== Zea mays LOC103647708 – Aconitate hydratase ==

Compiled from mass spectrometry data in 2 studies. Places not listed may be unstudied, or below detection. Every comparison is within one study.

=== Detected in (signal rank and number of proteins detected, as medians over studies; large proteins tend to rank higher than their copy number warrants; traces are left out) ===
  root  no. 2300 of 5200 (1 study)

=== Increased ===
  PEG osmotic stress vs control in tolerant line — leaves of popcorn maize seedlings of the osmotic-tolerant inbred line 1824-2 — quantified only in Tolerant PEG (n=3)
  PEG osmotic stress vs control in sensitive line — leaves of popcorn maize seedlings of the osmotic-sensitive inbred line 1877-3 — 10-fold (n=3)
  drought (40% field capacity) vs ambient moisture (80% field capacity), both with autoclaved inoculum — roots of greenhouse-grown maize plants inoculated with Andropogon virginicus soil rhizobiota — 2.1-fold (n=3)

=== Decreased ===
  live vs autoclaved Andropogon inoculum, both under ambient moisture — roots of greenhouse-grown maize plants inoculated with Andropogon virginicus soil rhizobiota — 3.9-fold (n=3)